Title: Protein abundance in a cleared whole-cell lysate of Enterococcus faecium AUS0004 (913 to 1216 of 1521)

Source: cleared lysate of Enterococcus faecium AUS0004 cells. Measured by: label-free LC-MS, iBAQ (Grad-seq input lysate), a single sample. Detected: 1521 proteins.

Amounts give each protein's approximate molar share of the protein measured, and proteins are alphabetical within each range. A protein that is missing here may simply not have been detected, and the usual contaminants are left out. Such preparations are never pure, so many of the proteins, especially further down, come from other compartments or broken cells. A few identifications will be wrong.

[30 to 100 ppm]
{"Gene": "coaA", "Name": "pantothenate kinase"}
{"Gene": "copZ", "Name": "copper chaperone CopZ"}
{"Gene": "csd", "Name": "cysteine desulfurase"}
{"Gene": "dfrD_1", "Name": "dihydrofolate reductase"}
{"Gene": "dnaI", "Name": "primosomal protein DnaI"}
{"Gene": "dus2", "Name": "tRNA-dihydrouridine synthase"}
{"Gene": "ecsA", "Name": "ABC transporter, ATP-binding protein"}
{"Gene": "eep", "Name": "membrane-associated zinc metalloprotease"}
{"Gene": "EFAU004_00032", "Name": "hypothetical protein"}
{"Gene": "EFAU004_00068", "Name": "helix-turn-helix protein"}
{"Gene": "EFAU004_00136", "Name": "ABC transporter permease protein"}
{"Gene": "EFAU004_00137", "Name": "ABC transporter permease protein"}
{"Gene": "EFAU004_00173", "Name": "HAD superfamily hydrolase"}
{"Gene": "EFAU004_00205", "Name": "hypothetical protein"}
{"Gene": "EFAU004_00219", "Name": "holo-[acyl-carrier-protein] synthase"}
{"Gene": "EFAU004_00223", "Name": "zinc-containing alcohol dehydrogenase"}
{"Gene": "EFAU004_00226", "Name": "toxin-antitoxin system, antitoxin component"}
{"Gene": "EFAU004_00343", "Name": "hypothetical protein"}
{"Gene": "EFAU004_00366", "Name": "xanthine/uracil permease family protein"}
{"Gene": "EFAU004_00419", "Name": "hypothetical protein"}
{"Gene": "EFAU004_00424", "Name": "ABC transporter ATP-binding protein/permease"}
{"Gene": "EFAU004_00434", "Name": "hypothetical protein"}
{"Gene": "EFAU004_00450", "Name": "response regulator receiver domain protein"}
{"Gene": "EFAU004_00470", "Name": "2,3,4,5-tetrahydropyridine-2,6-dicarboxylate N-acetyltransferase"}
{"Gene": "EFAU004_00485", "Name": "NAD(P)H dehydrogenase"}
{"Gene": "EFAU004_00496", "Name": "FAD dependent oxidoreductase"}
{"Gene": "EFAU004_00505", "Name": "transcriptional regulator, TetR family"}
{"Gene": "EFAU004_00548", "Name": "DNA topoisomerase III"}
{"Gene": "EFAU004_00610", "Name": "hypothetical protein"}
{"Gene": "EFAU004_00645", "Name": "glyoxylase family protein"}
{"Gene": "EFAU004_00657", "Name": "oxidoreductase family, NAD-binding Rossmann fold protein"}
{"Gene": "EFAU004_00662", "Name": "Acetyltransferase, GNAT family"}
{"Gene": "EFAU004_00664", "Name": "fumarate reductase flavoprotein subunit"}
{"Gene": "EFAU004_00684", "Name": "helix-turn-helix protein"}
{"Gene": "EFAU004_00689", "Name": "methionine synthase"}
{"Gene": "EFAU004_00706", "Name": "transcriptional regulator, Crp/Fnr family"}
{"Gene": "EFAU004_00708", "Name": "hypothetical protein"}
{"Gene": "EFAU004_00710", "Name": "DNA polymerase III subunits gamma and tau"}
{"Gene": "EFAU004_00738", "Name": "uracil-DNA glycosylase, family 4"}
{"Gene": "EFAU004_00745", "Name": "PTS system, mannose/fructose/sorbose-specific IIC component"}
{"Gene": "EFAU004_00755", "Name": "geranyltranstransferase"}
{"Gene": "EFAU004_00765", "Name": "peptidoglycan glycosyltransferase"}
{"Gene": "EFAU004_00796", "Name": "hypothetical protein"}
{"Gene": "EFAU004_00897", "Name": "hypothetical protein"}
{"Gene": "EFAU004_00907", "Name": "hypothetical protein"}
{"Gene": "EFAU004_00916", "Name": "alpha amylase, catalytic domain protein"}
{"Gene": "EFAU004_00920", "Name": "AMP-binding family protein"}
{"Gene": "EFAU004_00935", "Name": "oxidoreductase family, NAD-binding Rossmann fold protein"}
{"Gene": "EFAU004_00951", "Name": "transcriptional regulator, PSR protein"}
{"Gene": "EFAU004_00952", "Name": "shikimate 5-dehydrogenase"}
{"Gene": "EFAU004_00959", "Name": "transcriptional regulator, LysR family"}
{"Gene": "EFAU004_00978", "Name": "hypothetical protein"}
{"Gene": "EFAU004_00983", "Name": "acetyltransferase, GNAT family"}
{"Gene": "EFAU004_01015", "Name": "hypothetical protein"}
{"Gene": "EFAU004_01028", "Name": "transporter, small conductance mechanosensitive ion channel family protein"}
{"Gene": "EFAU004_01034", "Name": "ABC transporter, permease protein"}
{"Gene": "EFAU004_01041", "Name": "ATP-dependent helicase/nuclease subunit A"}
{"Gene": "EFAU004_01045", "Name": "amino acid/peptide transporter"}
{"Gene": "EFAU004_01051", "Name": "hypothetical protein"}
{"Gene": "EFAU004_01052", "Name": "hypothetical protein"}
{"Gene": "EFAU004_01074", "Name": "ComE operon protein 2"}
{"Gene": "EFAU004_01081", "Name": "hypothetical protein"}
{"Gene": "EFAU004_01086", "Name": "hypothetical protein"}
{"Gene": "EFAU004_01090", "Name": "hypothetical protein"}
{"Gene": "EFAU004_01116", "Name": "Phosphoribosylaminoimidazole carboxylase, ATPase subunit"}
{"Gene": "EFAU004_01118", "Name": "xanthine permease"}
{"Gene": "EFAU004_01155", "Name": "pyridine nucleotide-disulfide oxidoreductase"}
{"Gene": "EFAU004_01158", "Name": "hypothetical protein"}
{"Gene": "EFAU004_01160", "Name": "hypothetical protein"}
{"Gene": "EFAU004_01249", "Name": "universal stress protein"}
{"Gene": "EFAU004_01304", "Name": "DNA helicase IV"}
{"Gene": "EFAU004_01305", "Name": "hypothetical protein"}
{"Gene": "EFAU004_01314", "Name": "HAD superfamily hydrolase"}
{"Gene": "EFAU004_01329", "Name": "glycosyl transferase"}
{"Gene": "EFAU004_01337", "Name": "hemolysin"}
{"Gene": "EFAU004_01352", "Name": "4-phosphoerythronate dehydrogenase"}
{"Gene": "EFAU004_01375", "Name": "hypothetical protein"}
{"Gene": "EFAU004_01382", "Name": "glycosyl transferase"}
{"Gene": "EFAU004_01383", "Name": "undecaprenyl-phosphate galactosephosphotransferase"}
{"Gene": "EFAU004_01388", "Name": "ABC-2 type transporter"}
{"Gene": "EFAU004_01397", "Name": "glycosyl transferase, group 2 family protein"}
{"Gene": "EFAU004_01554", "Name": "hypothetical protein"}
{"Gene": "EFAU004_01566", "Name": "hypothetical protein"}
{"Gene": "EFAU004_01594", "Name": "hexapeptide repeat-containing acetyltransferase"}
{"Gene": "EFAU004_01644", "Name": "Glyoxalase-like domain protein"}
{"Gene": "EFAU004_01648", "Name": "Site-specific DNA methylase"}
{"Gene": "EFAU004_01668", "Name": "RDD family protein"}
{"Gene": "EFAU004_01674", "Name": "hypothetical protein"}
{"Gene": "EFAU004_01720", "Name": "DNA polymerase III PolC-type"}
{"Gene": "EFAU004_01737", "Name": "cyclic nucleotide-binding domain protein"}
{"Gene": "EFAU004_01743", "Name": "galactose-1-phosphate uridylyltransferase"}
{"Gene": "EFAU004_01771", "Name": "carboxymuconolactone decarboxylase family protein"}
{"Gene": "EFAU004_01842", "Name": "transcriptional regulator, MarR family"}
{"Gene": "EFAU004_01877", "Name": "DNA-3-methyladenine glycosylase I"}
{"Gene": "EFAU004_01973", "Name": "Capsular polysaccharide synthesis protein"}
{"Gene": "EFAU004_01977", "Name": "protein-tyrosine-phosphatase"}
{"Gene": "EFAU004_01994", "Name": "HD domain-containing protein"}
{"Gene": "EFAU004_02046", "Name": "hypothetical protein"}
{"Gene": "EFAU004_02067", "Name": "preprotein translocase, SecG subunit"}
{"Gene": "EFAU004_02084", "Name": "lipoate-protein ligase A"}
{"Gene": "EFAU004_02085", "Name": "HD domain-containing protein"}
{"Gene": "EFAU004_02111", "Name": "ribonuclease HIII"}
{"Gene": "EFAU004_02115", "Name": "efflux ABC transporter, permease protein"}
{"Gene": "EFAU004_02162", "Name": "helix-turn-helix protein"}
{"Gene": "EFAU004_02178", "Name": "ABC transporter, ATP-binding protein"}
{"Gene": "EFAU004_02190", "Name": "glycerophosphodiester phosphodiesterase family protein"}
{"Gene": "EFAU004_02191", "Name": "hypothetical protein"}
{"Gene": "EFAU004_02210", "Name": "hypothetical protein"}
{"Gene": "EFAU004_02212", "Name": "Acyl-ACP thioesterase"}
{"Gene": "EFAU004_02225", "Name": "Ferredoxin--NADP reductase"}
{"Gene": "EFAU004_02230", "Name": "Ser/Thr protein phosphatase family protein"}
{"Gene": "EFAU004_02238", "Name": "Zn-dependent protease"}
{"Gene": "EFAU004_02249", "Name": "C4-dicarboxylate anaerobic carrier"}
{"Gene": "EFAU004_02251", "Name": "hypothetical protein"}
{"Gene": "EFAU004_02286", "Name": "cell division protein FtsK/SpoIIIE"}
{"Gene": "EFAU004_02288", "Name": "bacterial extracellular solute-binding protein, family 3"}
{"Gene": "EFAU004_02291", "Name": "YbaK/prolyl-tRNA synthetase-associated domain protein"}
{"Gene": "EFAU004_02421", "Name": "NADH-flavin reductase"}
{"Gene": "EFAU004_02434", "Name": "glycine betaine transporter ATP-binding subunit"}
{"Gene": "EFAU004_02435", "Name": "transcriptional regulator, GntR family"}
{"Gene": "EFAU004_02453", "Name": "L-serine dehydratase, iron-sulfur-dependent, beta subunit"}
{"Gene": "EFAU004_02472", "Name": "methyltransferase domain protein"}
{"Gene": "EFAU004_02487", "Name": "Snf2 family protein"}
{"Gene": "EFAU004_02545", "Name": "transcriptional regulator, LacI family"}
{"Gene": "EFAU004_02553", "Name": "penicillin-binding protein, 1A family"}
{"Gene": "EFAU004_02587", "Name": "rRNA methylase family protein"}
{"Gene": "EFAU004_02588", "Name": "ABC transporter, ATP-binding protein"}
{"Gene": "EFAU004_02603", "Name": "Septum formation initiator"}
{"Gene": "EFAU004_02613", "Name": "NlpC/P60 family lipoprotein"}
{"Gene": "EFAU004_02627", "Name": "hypothetical protein"}
{"Gene": "EFAU004_02630", "Name": "hypothetical protein"}
{"Gene": "EFAU004_02637", "Name": "periplasmic solute binding family protein"}
{"Gene": "EFAU004_02643", "Name": "competence/damage-inducible protein CinA protein"}
{"Gene": "EFAU004_02670", "Name": "nitroreductase family protein"}
{"Gene": "EFAU004_02672", "Name": "mannosyl-glycoprotein endo-beta-N-acetylglucosaminidase"}
{"Gene": "EFAU004_02673", "Name": "oxidoreductase, short chain dehydrogenase/reductase family protein"}
{"Gene": "EFAU004_02705", "Name": "PTS system, mannose/fructose/sorbose-specific IIB component"}
{"Gene": "EFAU004_02707", "Name": "sugar isomerase"}
{"Gene": "EFAU004_02731", "Name": "zeta toxin"}
{"Gene": "EFAU004_02833", "Name": "ABC transporter, substrate-binding protein"}
{"Gene": "EFAU004_02839", "Name": "polyprenyl synthetase"}
{"Gene": "EFAU004_02850", "Name": "firmicute transcriptional repressor of class III stress"}
{"Gene": "EFAU004_p1057", "Name": "multiple promoter invertase"}
{"Gene": "EFAU004_p3003", "Name": "hypothetical protein"}
{"Gene": "ftsL", "Name": "cell division protein FtsL"}
{"Gene": "ftsQ", "Name": "cell division protein FtsQ"}
{"Gene": "kup", "Name": "K+ uptake transporter"}
{"Gene": "lacG", "Name": "6-phospho-beta-galactosidase"}
{"Gene": "marR", "Name": "DNA-binding transcriptional repressor MarR"}
{"Gene": "metN2", "Name": "ABC transporter ATP-binding protein"}
{"Gene": "mraZ", "Name": "cell division protein MraZ"}
{"Gene": "nadD", "Name": "nicotinic acid mononucleotide adenylyltransferase"}
{"Gene": "pdp", "Name": "pyrimidine-nucleoside phosphorylase"}
{"Gene": "ppnK", "Name": "inorganic polyphosphate/ATP-NAD kinase"}
{"Gene": "pstA", "Name": "phosphate ABC transporter, permease protein PstA"}
{"Gene": "purC", "Name": "Phosphoribosylaminoimidazole-succinocarboxamide synthase"}
{"Gene": "radA", "Name": "DNA repair protein RadA"}
{"Gene": "recJ", "Name": "single-stranded-DNA-specific exonuclease RecJ"}
{"Gene": "recN", "Name": "DNA repair protein RecN"}
{"Gene": "recR", "Name": "recombination protein RecR"}
{"Gene": "rlmH", "Name": "Ribosomal RNA large subunit methyltransferase H"}
{"Gene": "rnz", "Name": "Ribonuclease Z"}
{"Gene": "ruvB", "Name": "Holliday junction DNA helicase RuvB"}
{"Gene": "sbcD", "Name": "exonuclease SbcD"}
{"Gene": "scpB", "Name": "segregation and condensation protein B"}
{"Gene": "ung", "Name": "uracil-DNA glycosylase"}
{"Gene": "uvrB", "Name": "excinuclease ABC subunit B"}
{"Gene": "whiA", "Name": "Sporulation Regulator WhiA N terminal"}
{"Gene": "xerC", "Name": "site-specific tyrosine recombinase XerC-family"}

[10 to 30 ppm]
{"Symbol": "adcC", "Name": "ABC transporter ATP-binding protein"}
{"Symbol": "clpX", "Name": "ATP-dependent protease ATP-binding subunit ClpX"}
{"Symbol": "copB", "Name": "copper-translocating P-type ATPase"}
{"Symbol": "EFAU004_00148", "Name": "iron ABC transporter substrate-binding protein"}
{"Symbol": "EFAU004_00195", "Name": "NAD-dependent deacetylase"}
{"Symbol": "EFAU004_00203", "Name": "hemolysin"}
{"Symbol": "EFAU004_00225", "Name": "amino acid permease"}
{"Symbol": "EFAU004_00235", "Name": "calcium-translocating P-type ATPase, PMCA-type"}
{"Symbol": "EFAU004_00256", "Name": "gluconate 5-dehydrogenase"}
{"Symbol": "EFAU004_00271", "Name": "hypothetical protein"}
{"Symbol": "EFAU004_00275", "Name": "glycosyl transferase, group 2 family protein"}
{"Symbol": "EFAU004_00283", "Name": "hypothetical protein"}
{"Symbol": "EFAU004_00295", "Name": "putative plasmid replication protein"}
{"Symbol": "EFAU004_00344", "Name": "LysR family transcriptional regulator"}
{"Symbol": "EFAU004_00394", "Name": "dihydroxyacetone kinase, DhaL subunit"}
{"Symbol": "EFAU004_00411", "Name": "hypothetical protein"}
{"Symbol": "EFAU004_00429", "Name": "transcriptional regulator, PadR family"}
{"Symbol": "EFAU004_00430", "Name": "membrane protein"}
{"Symbol": "EFAU004_00456", "Name": "membrane protein"}
{"Symbol": "EFAU004_00471", "Name": "aspartate-semialdehyde dehydrogenase"}
{"Symbol": "EFAU004_00486", "Name": "hypothetical protein"}
{"Symbol": "EFAU004_00487", "Name": "hypothetical protein"}
{"Symbol": "EFAU004_00493", "Name": "iron-sulfur cluster-binding protein"}
{"Symbol": "EFAU004_00531", "Name": "hypothetical protein"}
{"Symbol": "EFAU004_00536", "Name": "hypothetical protein"}
{"Symbol": "EFAU004_00541", "Name": "Calcineurin-like phosphoesterase"}
{"Symbol": "EFAU004_00563", "Name": "SUF system FeS assembly protein, NifU family"}
{"Symbol": "EFAU004_00569", "Name": "helix-turn-helix domain protein"}
{"Symbol": "EFAU004_00578", "Name": "Type I restriction modification DNA specificity domain protein"}
{"Symbol": "EFAU004_00613", "Name": "hypothetical protein"}
{"Symbol": "EFAU004_00617", "Name": "magnesium-translocating P-type ATPase"}
{"Symbol": "EFAU004_00624", "Name": "Na+/H+ antiporter"}
{"Symbol": "EFAU004_00640", "Name": "hypothetical protein"}
{"Symbol": "EFAU004_00673", "Name": "spermidine/putrescine ABC superfamily ATP binding cassette transporter, membrane protein"}
{"Symbol": "EFAU004_00675", "Name": "spermidine/putrescine-binding periplasmic protein PotD"}
{"Symbol": "EFAU004_00707", "Name": "hypothetical protein"}
{"Symbol": "EFAU004_00718", "Name": "tetrapyrrole methylase family protein"}
{"Symbol": "EFAU004_00730", "Name": "integral membrane protein"}
{"Symbol": "EFAU004_00805", "Name": "hypothetical protein"}
{"Symbol": "EFAU004_00919", "Name": "phosphomethylpyrimidine kinase"}
{"Symbol": "EFAU004_00922", "Name": "hypothetical protein"}
{"Symbol": "EFAU004_00925", "Name": "response regulator receiver domain protein"}
{"Symbol": "EFAU004_00985", "Name": "VanZ/RDD domain protein"}
{"Symbol": "EFAU004_00995", "Name": "hypothetical protein"}
{"Symbol": "EFAU004_00996", "Name": "recombination protein U"}
{"Symbol": "EFAU004_01023", "Name": "alpha3-beta1 integrin-binding family protein"}
{"Symbol": "EFAU004_01033", "Name": "ABC transporter, permease protein"}
{"Symbol": "EFAU004_01042", "Name": "ATP-dependent helicase/deoxyribonuclease subunit B"}
{"Symbol": "EFAU004_01047", "Name": "hypothetical protein"}
{"Symbol": "EFAU004_01053", "Name": "hypothetical protein"}
{"Symbol": "EFAU004_01078", "Name": "PDZ domain protein"}
{"Symbol": "EFAU004_01089", "Name": "inositol monophosphatase family protein"}
{"Symbol": "EFAU004_01103", "Name": "oxidoreductase, aldo/keto reductase family protein"}
{"Symbol": "EFAU004_01140", "Name": "helix-turn-helix protein"}
{"Symbol": "EFAU004_01156", "Name": "ABC transporter, ATP-binding protein"}
{"Symbol": "EFAU004_01164", "Name": "hypothetical protein"}
{"Symbol": "EFAU004_01182", "Name": "ribonuclease HII"}
{"Symbol": "EFAU004_01187", "Name": "hypothetical protein"}
{"Symbol": "EFAU004_01189", "Name": "hypothetical protein"}
{"Symbol": "EFAU004_01243", "Name": "cardiolipin synthetase"}
{"Symbol": "EFAU004_01252", "Name": "GntR family transcriptional regulator"}
{"Symbol": "EFAU004_01258", "Name": "PTS system, galactitol-specific IIB component"}
{"Symbol": "EFAU004_01285", "Name": "sensor histidine kinase"}
{"Symbol": "EFAU004_01307", "Name": "nucleotidyltransferase"}
{"Symbol": "EFAU004_01330", "Name": "glycosyl transferase"}
{"Symbol": "EFAU004_01338", "Name": "permease"}
{"Symbol": "EFAU004_01370", "Name": "hexapeptide repeat transferase"}
{"Symbol": "EFAU004_01376", "Name": "hypothetical protein"}
{"Symbol": "EFAU004_01533", "Name": "Acetyltransferase, GNAT family"}
{"Symbol": "EFAU004_01545", "Name": "replication initiation and membrane attachment protein"}
{"Symbol": "EFAU004_01548", "Name": "Dephospho-CoA kinase"}
{"Symbol": "EFAU004_01565", "Name": "hypothetical protein"}
{"Symbol": "EFAU004_01595", "Name": "Nucleotidyltransferase domain protein"}
{"Symbol": "EFAU004_01675", "Name": "pyruvate flavodoxin oxidoreductase subunit alpha"}
{"Symbol": "EFAU004_01703", "Name": "hypothetical protein"}
{"Symbol": "EFAU004_01711", "Name": "tRNA pseudouridine synthase B"}
{"Symbol": "EFAU004_01716", "Name": "50S ribosomal protein L7Ae"}
{"Symbol": "EFAU004_01750", "Name": "hypothetical protein"}
{"Symbol": "EFAU004_01876", "Name": "riboflavin biosynthesis protein RibD protein"}
{"Symbol": "EFAU004_01937", "Name": "fibronectin-binding protein"}
{"Symbol": "EFAU004_01939", "Name": "RNA methyltransferase"}
{"Symbol": "EFAU004_01968", "Name": "hypothetical protein"}
{"Symbol": "EFAU004_01969", "Name": "hypothetical protein"}
{"Symbol": "EFAU004_01972", "Name": "glycosyl transferase group 2 family protein"}
{"Symbol": "EFAU004_02069", "Name": "hypothetical protein"}
{"Symbol": "EFAU004_02149", "Name": "hypothetical protein"}
{"Symbol": "EFAU004_02189", "Name": "tRNA dimethylallyltransferase"}
{"Symbol": "EFAU004_02221", "Name": "hypothetical protein"}
{"Symbol": "EFAU004_02241", "Name": "DRTGG domain protein"}
{"Symbol": "EFAU004_02243", "Name": "putative YbaK/ebsC protein"}
{"Symbol": "EFAU004_02262", "Name": "ABC transporter, ATP-binding protein/permease"}
{"Symbol": "EFAU004_02263", "Name": "ABC transporter, ATP-binding protein/permease"}
{"Symbol": "EFAU004_02269", "Name": "ribonuclease M5"}
{"Symbol": "EFAU004_02283", "Name": "acetyltransferase, GNAT family"}
{"Symbol": "EFAU004_02311", "Name": "hypothetical protein"}
{"Symbol": "EFAU004_02324", "Name": "Beta-lactamase"}
{"Symbol": "EFAU004_02328", "Name": "transcriptional regulator, TetR family"}
{"Symbol": "EFAU004_02423", "Name": "YycH protein"}
{"Symbol": "EFAU004_02493", "Name": "acyltransferase"}
{"Symbol": "EFAU004_02504", "Name": "DNA-3-methyladenine glycosylase"}
{"Symbol": "EFAU004_02528", "Name": "hypothetical protein"}
{"Symbol": "EFAU004_02530", "Name": "HAD superfamily hydrolase"}
{"Symbol": "EFAU004_02566", "Name": "16S rRNA pseudouridylate synthase A"}
{"Symbol": "EFAU004_02575", "Name": "Antibiotic biosynthesis monooxygenase"}
{"Symbol": "EFAU004_02586", "Name": "radical SAM protein family"}
{"Symbol": "EFAU004_02597", "Name": "tRNA-dihydrouridine synthase"}
{"Symbol": "EFAU004_02606", "Name": "Transcription-repair coupling factor"}
{"Symbol": "EFAU004_02607", "Name": "Peptidyl-tRNA hydrolase"}
{"Symbol": "EFAU004_02615", "Name": "thiamin pyrophosphokinase family protein"}
{"Symbol": "EFAU004_02623", "Name": "Primosomal protein N"}
{"Symbol": "EFAU004_02812", "Name": "ABC transporter, ATP-binding protein"}
{"Symbol": "EFAU004_02844", "Name": "ApbE family protein"}
{"Symbol": "EFAU004_p1003", "Name": "hypothetical protein"}
{"Symbol": "EFAU004_p1043", "Name": "hypothetical protein"}
{"Symbol": "ftsW", "Name": "cell cycle protein FtsW"}
{"Symbol": "hemK", "Name": "modification methylase HemK"}
{"Symbol": "ispE", "Name": "4-diphosphocytidyl-2-C-methyl-D-erythritol kinase"}
{"Symbol": "lgt", "Name": "Prolipoprotein diacylglyceryl transferase"}
{"Symbol": "msmK", "Name": "ABC transporter, ATP-binding protein"}
{"Symbol": "ntpI", "Name": "V-type ATP synthase subunit I"}
{"Symbol": "opuBA", "Name": "glycine betaine/carnitine/choline transporter ATP-binding protein"}
{"Symbol": "pip", "Name": "phage infection protein"}
{"Symbol": "plsY", "Name": "acyl-phosphate glycerol 3-phosphate acyltransferase"}
{"Symbol": "potC", "Name": "spermidine/putrescine transport system permease protein PotC"}
{"Symbol": "pstB1", "Name": "phosphate ABC transporter, ATP-binding protein"}
{"Symbol": "recF", "Name": "recombination protein F, RecF"}
{"Symbol": "recX", "Name": "recombination regulator RecX"}
{"Symbol": "rep", "Name": "replication initiation factor"}
{"Symbol": "rnpA", "Name": "Ribonuclease P protein component"}
{"Symbol": "rpmG2", "Name": "50S ribosomal protein L33"}
{"Symbol": "rsmF", "Name": "rRNA (cytosine-C(5)-)-methyltransferase"}
{"Symbol": "uvrC", "Name": "excinuclease ABC subunit C"}
{"Symbol": "vanSB", "Name": "sensor histidine kinase VanSB"}
{"Symbol": "yfhO", "Name": "Bacterial membrane protein YfhO"}
{"Symbol": "yuaG", "Name": "SPFH domain / Band 7 family protein"}